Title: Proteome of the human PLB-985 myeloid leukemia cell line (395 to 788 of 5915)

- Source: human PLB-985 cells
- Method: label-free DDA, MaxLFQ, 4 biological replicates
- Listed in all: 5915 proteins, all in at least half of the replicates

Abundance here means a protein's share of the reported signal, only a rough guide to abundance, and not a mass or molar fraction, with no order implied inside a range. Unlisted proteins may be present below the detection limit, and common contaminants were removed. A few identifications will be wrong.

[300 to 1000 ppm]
ATP-binding cassette sub-family E member 1 (ABCE1); ATP-binding cassette sub-family F member 1 (ABCF1); Apoptotic chromatin condensation inducer 1 (ACIN1); Actin-like protein 8 (ACTL8); Alpha-actinin-1 (ACTN1); Actin-related protein 2 (ACTR2); Adenosine kinase (ADK); Adenylosuccinate lyase (ADSL).
Alkyldihydroxyacetonephosphate synthase, peroxisomal (AGPS); Neuroblast differentiation-associated protein AHNAK (AHNAK); Apoptosis-inducing factor 1, mitochondrial (AIFM1); THO complex subunit 4 (ALYREF); Acidic leucine-rich nuclear phosphoprotein 32 family member B (ANP32B); Annexin A11 (ANXA11); Annexin A5 (ANXA5); ADP-ribosylation factor 1 (ARF1).
Actin-related protein 2/3 complex subunit 4 (ARPC4); Actin-related protein 2/3 complex subunit 5 (ARPC5); Sarcoplasmic/endoplasmic reticulum calcium ATPase 2 (ATP2A2); ATP synthase peripheral stalk subunit b, mitochondrial (ATP5PB); ATP synthase peripheral stalk subunit d, mitochondrial (ATP5PD); Mitochondrial dicarboxylate carrier (B4DLN1); Barrier-to-autointegration factor (BANF1); Tyrosine-protein kinase BAZ1B (BAZ1B).
B-cell receptor-associated protein 31 (BCAP31); Bcl-2-associated transcription factor 1 (BCLAF1); Ribosome biogenesis protein BRX1 homolog (BRIX1); Transcription factor BTF3 (BTF3); eIF5-mimic protein 1 (BZW2); Caprin-1 (CAPRIN1); F-actin-capping protein subunit alpha-1 (CAPZA1); Chromobox protein homolog 3 (CBX3).
Cell cycle and apoptosis regulator protein 2 (CCAR2); MICOS complex subunit MIC19 (CHCHD3); Creatine kinase U-type, mitochondrial (CKMT1A); CCHC-type zinc finger nucleic acid binding protein (CNBP); Cytosolic non-specific dipeptidase (CNDP2); Coatomer subunit beta (COPB1); Coatomer subunit beta' (COPB2); Coatomer subunit gamma-1 (COPG1).
Coronin-7 (CORO7); Cytochrome c oxidase subunit 4 isoform 1, mitochondrial (COX4I1); Cytochrome c oxidase subunit 5A, mitochondrial (COX5A); Carnitine O-palmitoyltransferase 1, liver isoform (CPT1A); Cold shock domain-containing protein E1 (CSDE1); CTP synthase 1 (CTPS1); Dipeptidyl peptidase 1 (CTSC); Cathepsin D (CTSD).
Cathepsin G (CTSG); Acyl-CoA-binding protein (DBI); dCTP pyrophosphatase 1 (DCTPP1); DNA damage-binding protein 1 (DDB1); D-dopachrome decarboxylase (DDT/DDTL); ATP-dependent RNA helicase DDX18 (DDX18); Probable ATP-dependent RNA helicase DDX46 (DDX46); H/ACA ribonucleoprotein complex subunit DKC1 (DKC1).
Dihydrolipoyllysine-residue acetyltransferase component of pyruvate dehydrogenase complex, mitochondrial (DLAT); Dihydrolipoyl dehydrogenase, mitochondrial (DLD); DnaJ homolog subfamily A member 1 (DNAJA1); DNA (cytosine-5)-methyltransferase 1 (DNMT1); Enoyl-CoA hydratase, mitochondrial (ECHS1); Eukaryotic translation initiation factor 2 subunit 3 (EIF2S3/EIF2S3B); Eukaryotic translation initiation factor 3 subunit D (EIF3D); Eukaryotic translation initiation factor 3 subunit E (EIF3E).
Eukaryotic translation initiation factor 3 subunit F (EIF3F); Eukaryotic translation initiation factor 3 subunit G (EIF3G); Eukaryotic translation initiation factor 3 subunit I (EIF3I); Eukaryotic translation initiation factor 3 subunit J (EIF3J); Eukaryotic translation initiation factor 3 subunit K (EIF3K); Eukaryotic initiation factor 4A-III (EIF4A3); Eukaryotic translation initiation factor 4 gamma 2 (EIF4G2); Eukaryotic translation initiation factor 4H (EIF4H).
ELAV-like protein 1 (ELAVL1); Enhancer of rudimentary homolog (ERH); Endoplasmic reticulum resident protein 44 (ERP44); Extended synaptotagmin-1 (ESYT1); Phenylalanine--tRNA ligase alpha subunit (FARSA); Phenylalanine--tRNA ligase beta subunit (FARSB); Ubiquitin-like FUBI-ribosomal protein eS30 fusion protein (FAU); Farnesyl pyrophosphate synthase (FDPS).
Flap endonuclease 1 (FEN1); Peptidyl-prolyl cis-trans isomerase FKBP1A (FKBP1A); Filamin-B (FLNB); RNA-binding protein FUS (FUS); Ras GTPase-activating protein-binding protein 2 (G3BP2); Glucose-6-phosphate 1-dehydrogenase (G6PD); Glutamine amidotransferase-like class 1 domain-containing protein 3, mitochondrial (GATD3); Gem-associated protein 5 (GEMIN5).
Guanine nucleotide-binding protein G(i) subunit alpha-2 (GNAI2); Guanine nucleotide-binding protein G(I)/G(S)/G(T) subunit beta-1 (GNB1); Growth factor receptor-bound protein 2 (GRB2); GrpE protein homolog 1, mitochondrial (GRPEL1); Gelsolin (GSN); Eukaryotic peptide chain release factor GTP-binding subunit ERF3A (GSPT1); Glutathione S-transferase omega-1 (GSTO1); General transcription factor II-I (GTF2I).
Histone H2B type 2-E (H2BC21/H2BC11/H2BC3/…); Histone H3.3 (H3-3A); Histone H3-7 (H3-7); Histone H3.1 (H3C1); Hydroxyacyl-coenzyme A dehydrogenase, mitochondrial (HADH); Hematopoietic lineage cell-specific protein (HCLS1); Vigilin (HDLBP); HEAT repeat-containing protein 1 (HEATR1).
Non-histone chromosomal protein HMG-14 (HMGN1); High mobility group nucleosome-binding domain-containing protein 3 (HMGN3); Heterogeneous nuclear ribonucleoprotein D-like (HNRNPDL); Heterogeneous nuclear ribonucleoprotein U-like protein 2 (HNRNPUL2); 3-hydroxyacyl-CoA dehydrogenase type-2 (HSD17B10); Peroxisomal multifunctional enzyme type 2 (HSD17B4); Heat shock 70 kDa protein 1A (HSPA1A); Heat shock protein beta-1 (HSPB1).
E3 ubiquitin-protein ligase HUWE1 (HUWE1); Isocitrate dehydrogenase [NAD] subunit alpha, mitochondrial (IDH3A); Importin-7 (IPO7); Integrin beta-2 (ITGB2); KH domain-containing, RNA-binding, signal transduction-associated protein 1 (KHDRBS1); Kinesin-1 heavy chain (KIF5B); Importin subunit alpha-1 (KPNA2); Kinectin (KTN1).
Lysosome-associated membrane glycoprotein 1 (LAMP1); Cytosol aminopeptidase (LAP3); La-related protein 1 (LARP1); LIM and SH3 domain protein 1 (LASP1); Vesicular integral-membrane protein VIP36 (LMAN2); Alpha-2-macroglobulin receptor-associated protein (LRPAP1); Lysosomal alpha-mannosidase (MAN2B1); Microtubule-associated protein (MAP4).
Myeloid cell nuclear differentiation antigen (MNDA); DNA mismatch repair protein Msh6 (MSH6); Metastasis-associated protein MTA2 (MTA2); Protein LYRIC (MTDH); Myotrophin (MTPN); Unconventional myosin-Ig (MYO1G); N-alpha-acetyltransferase 15, NatA auxiliary subunit (NAA15); Nascent polypeptide-associated complex subunit alpha, muscle-specific form (NACA).
Nicotinamide phosphoribosyltransferase (NAMPT); Asparagine--tRNA ligase, cytoplasmic (NARS1); RNA cytidine acetyltransferase (NAT10); Na(+)/H(+) exchange regulatory cofactor NHE-RF1 (NHERF1); Nucleoside diphosphate kinase A (NME1); BOS complex subunit NOMO2 (NOMO2/NOMO3); 28S rRNA (cytosine(4447)-C(5))-methyltransferase (NOP2); Nucleoplasmin-3 (NPM3).
RNA cytosine C(5)-methyltransferase NSUN2 (NSUN2); Nuclear pore complex protein Nup155 (NUP155); Nuclear pore complex protein Nup205 (NUP205); Nuclear pore complex protein Nup50 (NUP50); Nuclear pore complex protein Nup93 (NUP93); Nuclear transport factor 2 (NUTF2); Succinyl-CoA:3-ketoacid coenzyme A transferase 1, mitochondrial (OXCT1); Platelet-activating factor acetylhydrolase IB subunit alpha1 (PAFAH1B3).
Serine/threonine-protein kinase PAK 2 (PAK2); Protein RRP5 homolog (PDCD11); Pyruvate dehydrogenase E1 component subunit alpha, somatic form, mitochondrial (PDHA1); Sister chromatid cohesion protein PDS5 homolog A (PDS5A); Sister chromatid cohesion protein PDS5 homolog B (PDS5B); Phosphoribosylformylglycinamidine synthase (PFAS); ATP-dependent 6-phosphofructokinase, liver type (PFKL); Phosphopentomutase (PGM2).
Pleckstrin (PLEK); Perilipin-3 (PLIN3); Mitochondrial-processing peptidase subunit alpha (PMPCA); Protein phosphatase 1G (PPM1G); Serine/threonine-protein phosphatase PP1-alpha catalytic subunit (PPP1CA); Peroxiredoxin-4 (PRDX4); Peroxiredoxin-5, mitochondrial (PRDX5); Pre-mRNA-processing factor 6 (PRPF6).
Prosaposin (PSAP); Proteasome subunit alpha type-1 (PSMA1); Proteasome subunit alpha type-6 (PSMA6); Proteasome subunit alpha type-7 (PSMA7); 26S proteasome regulatory subunit 4 (PSMC1); 26S proteasome regulatory subunit 6A (PSMC3); 26S proteasome regulatory subunit 6B (PSMC4); 26S proteasome regulatory subunit 10B (PSMC6).
26S proteasome non-ATPase regulatory subunit 1 (PSMD1); 26S proteasome non-ATPase regulatory subunit 11 (PSMD11); 26S proteasome non-ATPase regulatory subunit 13 (PSMD13); 26S proteasome non-ATPase regulatory subunit 3 (PSMD3); Apoptosis-associated speck-like protein containing a CARD (PYCARD); Glutamine--tRNA ligase (QARS1); Ras-related protein Rab-10 (RAB10); Ras-related protein Rab-11A (RAB11A).
Ras-related protein Rab-1A (RAB1A); Ras-related protein Rab-7a (RAB7A); UV excision repair protein RAD23 homolog B (RAD23B); Ran GTPase-activating protein 1 (RANGAP1); RNA-binding protein 14 (RBM14); RNA-binding protein 8A (RBM8A); Regulator of chromosome condensation (RCC1); Rho-related GTP-binding protein RhoG (RHOG).
Aminopeptidase B (RNPEP); Large ribosomal subunit protein uL13 (RPL13A); Large ribosomal subunit protein eL14 (RPL14); Large ribosomal subunit protein eL21 (RPL21); Large ribosomal subunit protein eL27 (RPL27); Large ribosomal subunit protein eL28 (RPL28); Large ribosomal subunit protein eL29 (RPL29); Large ribosomal subunit protein eL30 (RPL30).
Large ribosomal subunit protein eL31 (RPL31); Large ribosomal subunit protein eL32 (RPL32); Large ribosomal subunit protein eL34 (RPL34); Large ribosomal subunit protein uL6 (RPL9); Small ribosomal subunit protein uS19 (RPS15); Small ribosomal subunit protein eS21 (RPS21); Small ribosomal subunit protein uS12 (RPS23); Small ribosomal subunit protein eS27 (RPS27).
RRP12-like protein (RRP12); RNA-splicing ligase RtcB homolog (RTCB); RuvB-like 2 (RUVBL2); Protein S100-A8 (S100A8); Succinate dehydrogenase [ubiquinone] flavoprotein subunit, mitochondrial (SDHA); Leukocyte elastase inhibitor (SERPINB1); Splicing factor 3A subunit 1 (SF3A1); Splicing factor 3A subunit 3 (SF3A3).
SH3 domain-binding glutamic acid-rich-like protein 3 (SH3BGRL3); Solute carrier family 25 member 3 (SLC25A3); Amino acid transporter heavy chain SLC3A2 (SLC3A2); SWI/SNF-related matrix-associated actin-dependent regulator of chromatin subfamily A member 5 (SMARCA5); SWI/SNF complex subunit SMARCC1 (SMARCC1); Structural maintenance of chromosomes protein 1A (SMC1A); Structural maintenance of chromosomes protein 3 (SMC3); Structural maintenance of chromosomes flexible hinge domain-containing protein 1 (SMCHD1).
U1 small nuclear ribonucleoprotein 70 kDa (SNRNP70); U1 small nuclear ribonucleoprotein A (SNRPA); Small nuclear ribonucleoprotein Sm D2 (SNRPD2); NHP2-like protein 1 (SNU13); Sorbitol dehydrogenase (SORD); Nuclear autoantigen Sp-100 (SP100); Signal recognition particle 14 kDa protein (SRP14); Signal recognition particle 9 kDa protein (SRP9).
Serine/arginine repetitive matrix protein 2 (SRRM2); Serine/arginine-rich splicing factor 2 (SRSF2); Serine/arginine-rich splicing factor 6 (SRSF6); Single-stranded DNA-binding protein, mitochondrial (SSBP1); FACT complex subunit SSRP1 (SSRP1); Hsc70-interacting protein (ST13/ST13P5); Stomatin-like protein 2, mitochondrial (STOML2); Serine-threonine kinase receptor-associated protein (STRAP).
Dolichyl-diphosphooligosaccharide--protein glycosyltransferase subunit STT3A (STT3A); Activated RNA polymerase II transcriptional coactivator p15 (SUB1); Small ubiquitin-related modifier 2 (SUMO2); Tubulin-specific chaperone A (TBCA); FAST kinase domain-containing protein 4 (TBRG4); Transportin-1 (TNPO1); Mitochondrial import receptor subunit TOM70 (TOMM70); DNA topoisomerase 2-alpha (TOP2A).
E3 ubiquitin/ISG15 ligase TRIM25 (TRIM25); Translin (TSN); Tubulin--tyrosine ligase-like protein 12 (TTLL12); Tubulin beta-8 chain (TUBB8/TUBB8B); Twinfilin-2 (TWF2); Splicing factor U2AF 35 kDa subunit (U2AF1); Splicing factor U2AF 65 kDa subunit (U2AF2); SUMO-activating enzyme subunit 2 (UBA2).
Ubiquitin-associated protein 2-like (UBAP2L); Ubiquitin-conjugating enzyme E2 L3 (UBE2L3); UDP-glucose:glycoprotein glucosyltransferase 1 (UGGT1); Protein unc-13 homolog D (UNC13D); Regulator of nonsense transcripts 1 (UPF1); Cytochrome b-c1 complex subunit 1, mitochondrial (UQCRC1); Ubiquitin carboxyl-terminal hydrolase 14 (USP14); Ubiquitin carboxyl-terminal hydrolase 7 (USP7).
Vesicle-associated membrane protein 8 (VAMP8); Vesicle-associated membrane protein-associated protein A (VAPA); Vacuolar protein sorting-associated protein 35 (VPS35); Serine/threonine-protein kinase VRK1 (VRK1); Tryptophan--tRNA ligase, cytoplasmic (WARS1); WD repeat-containing protein 1 (WDR1); Zyxin (ZYX).

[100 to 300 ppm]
Mitochondrial inner membrane m-AAA protease component AFG3L2 (AFG3L2); Aminoacyl tRNA synthase complex-interacting multifunctional protein 1 (AIMP1); Aminoacyl tRNA synthase complex-interacting multifunctional protein 2 (AIMP2); Acidic leucine-rich nuclear phosphoprotein 32 family member E (ANP32E); AP-1 complex subunit beta-1 (AP1B1); Apoptosis inhibitor 5 (API5); Adipocyte plasma membrane-associated protein (APMAP); Actin-related protein 2/3 complex subunit 3 (ARPC3); Atlastin-3 (ATL3); Sodium/potassium-transporting ATPase subunit beta-3 (ATP1B3); ATP synthase peripheral stalk subunit OSCP, mitochondrial (ATP5PO); Ataxin-2-like protein (ATXN2L); Mitotic checkpoint protein BUB3 (BUB3); eIF5-mimic protein 2 (BZW1); Hsp90 co-chaperone Cdc37 (CDC37); Cell division cycle 5-like protein (CDC5L); Cyclin-dependent kinase 1 (CDK1); Cytoskeleton-associated protein 5 (CKAP5); CCR4-NOT transcription complex subunit 1 (CNOT1); Protein canopy homolog 2 (CNPY2); Procollagen galactosyltransferase 1 (COLGALT1); Catechol O-methyltransferase (COMT); Cytochrome c oxidase subunit 5B, mitochondrial (COX5B); ATP-dependent RNA helicase DDX24 (DDX24); Probable ATP-dependent RNA helicase DDX6 (DDX6); Protein DEK (DEK); DnaJ homolog subfamily C member 7 (DNAJC7); DnaJ homolog subfamily C member 8 (DNAJC8); Dynamin-1-like protein (DNM1L).
Dynamin-2 (DNM2); Probable rRNA-processing protein EBP2 (EBNA1BP2); Proteasome adapter and scaffold protein ECM29 (ECPAS); Enhancer of mRNA-decapping protein 4 (EDC4); Eukaryotic translation initiation factor 2 subunit 1 (EIF2S1); Eukaryotic translation initiation factor 2 subunit 2 (EIF2S2); Eukaryotic translation initiation factor 3 subunit M (EIF3M); Eukaryotic translation initiation factor 5 (EIF5); Engulfment and cell motility protein 1 (ELMO1); Electron transfer flavoprotein subunit beta (ETFB); Glutaredoxin-3 (GLRX3); Beta-adrenergic receptor kinase 1 (GRK2); Glutathione reductase, mitochondrial (GSR); HLA class I histocompatibility antigen, A alpha chain (HLA-A); Heterogeneous nuclear ribonucleoprotein H3 (HNRNPH3); Heterogeneous nuclear ribonucleoprotein U-like protein 1 (HNRNPUL1); Hypoxanthine-guanine phosphoribosyltransferase (HPRT1); Phosphatidylinositol 3,4,5-trisphosphate 5-phosphatase 1 (INPP5D); Importin-4 (IPO4); Ras GTPase-activating-like protein IQGAP2 (IQGAP2); Lysosome-associated membrane glycoprotein 2 (LAMP2); Delta(14)-sterol reductase LBR (LBR); Mitochondrial proton/calcium exchanger protein (LETM1); Leucine-rich repeat flightless-interacting protein 1 (LRRFIP1); Cell growth-regulating nucleolar protein (LYAR); Acyl-protein thioesterase 1 (LYPLA1); Microtubule actin crosslinking factor 1 (MACF1); Microtubule-associated protein RP/EB family member 1 (MAPRE1); Methionine adenosyltransferase 2 subunit beta (MAT2B).
Midasin (MDN1); Exosome RNA helicase MTR4 (MTREX); Myosin regulatory light chain 12A (MYL12A); N-acetylneuraminate-9-phosphate synthase (NANS); NADH dehydrogenase [ubiquinone] iron-sulfur protein 3, mitochondrial (NDUFS3); Puromycin-sensitive aminopeptidase (NPEPPS); Vesicle-fusing ATPase (NSF); NSFL1 cofactor p47 (NSFL1C); Nucleobindin-2 (NUCB2); Cleavage and polyadenylation specificity factor subunit 5 (NUDT21); Nuclear pore complex protein Nup98-Nup96 (NUP98); Protein-L-isoaspartate(D-aspartate) O-methyltransferase (PCMT1); Programmed cell death protein 4 (PDCD4); Pyruvate dehydrogenase E1 component subunit beta, mitochondrial (PDHB); Inorganic pyrophosphatase 2, mitochondrial (PPA2); Protein arginine N-methyltransferase 1 (PRMT1); Protein PRRC2C (PRRC2C); Proteasome subunit alpha type-3 (PSMA3); Proteasome subunit beta type-1 (PSMB1); 26S proteasome regulatory subunit 7 (PSMC2); 26S proteasome regulatory subunit 8 (PSMC5); 26S proteasome non-ATPase regulatory subunit 6 (PSMD6); 26S proteasome non-ATPase regulatory subunit 7 (PSMD7); Proteasome activator complex subunit 1 (PSME1); Proteasome activator complex subunit 3 (PSME3); Receptor-type tyrosine-protein phosphatase C (PTPRC); DNA repair protein RAD50 (RAD50); RNA-binding protein Raly (RALY); RNA-binding protein 3 (RBM3).
Large ribosomal subunit protein eL22 (RPL22); Large ribosomal subunit protein eL33 (RPL35A); Large ribosomal subunit protein P1 (RPLP1); Small ribosomal subunit protein eS28 (RPS28); Ribosome-binding protein 1 (RRBP1); Ribonucleoside-diphosphate reductase large subunit (RRM1); Reticulon-4 (RTN4); SUMO-activating enzyme subunit 1 (SAE1); Sterol carrier protein 2 (SCP2); Protein transport protein Sec31A (SEC31A); Septin-2 (SEPTIN2); Septin-7 (SEPTIN7); Sideroflexin-1 (SFXN1); S-phase kinase-associated protein 1 (SKP1); SWI/SNF complex subunit SMARCC2 (SMARCC2); Small nuclear ribonucleoprotein Sm D1 (SNRPD1); Small nuclear ribonucleoprotein G (SNRPG/SNRPGP15); Sulfide:quinone oxidoreductase, mitochondrial (SQOR); Spermidine synthase (SRM); Signal recognition particle subunit SRP68 (SRP68); Signal recognition particle receptor subunit alpha (SRPRA); Translocon-associated protein subunit delta (SSR4); Serine/threonine-protein kinase 10 (STK10); Succinate--CoA ligase [ADP/GDP-forming] subunit alpha, mitochondrial (SUCLG1); Transcription elongation regulator 1 (TCERG1); Very-long-chain enoyl-CoA reductase (TECR); Mitochondrial import inner membrane translocase subunit TIM44 (TIMM44); Thioredoxin-related transmembrane protein 1 (TMX1); Transportin-3 (TNPO3).
SUMO-conjugating enzyme UBC9 (UBE2I); NEDD8-conjugating enzyme Ubc12 (UBE2M); E3 ubiquitin-protein ligase UBR4 (UBR4); Nucleolar transcription factor 1 (UBTF); Ubiquitin carboxyl-terminal hydrolase 5 (USP5); Synaptic vesicle membrane protein VAT-1 homolog (VAT1); 14-3-3 protein eta (YWHAH).